**Mesocricetus auratus Tmlhe (trimethyllysine dioxygenase)**

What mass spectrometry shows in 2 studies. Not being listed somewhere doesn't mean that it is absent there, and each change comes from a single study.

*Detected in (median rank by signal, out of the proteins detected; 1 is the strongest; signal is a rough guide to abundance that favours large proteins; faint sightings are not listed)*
- inferior colliculus  rank 2000 of 5000 (1 study)
- BHK-21 cells  rank 4300 of 7000 (1 study)

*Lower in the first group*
- hamster BHK-21 fibroblast cells | 4 °C cold exposure vs 37 °C | 1.6-fold (n=4)